Title: Amuc_1252, Glutamine synthetase catalytic region in Akkermansia muciniphila

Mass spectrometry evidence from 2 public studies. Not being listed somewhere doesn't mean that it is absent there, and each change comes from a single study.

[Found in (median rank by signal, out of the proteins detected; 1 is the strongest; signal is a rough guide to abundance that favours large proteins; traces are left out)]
- feces (Mus musculus with Bacteroides caecimuris with Akkermansia muciniphila)	rank 430 of 3900 (1 study)
- cultured cells	rank 820 of 1500 (1 study)

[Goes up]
- added Akkermansia muciniphila vs Bacteroides caecimuris alone, in Hsp60-deleted mice — feces of gnotobiotic mice colonized with Bacteroides caecimuris — quantified only in Hsp60 deletion, +Akkermansia (n=6)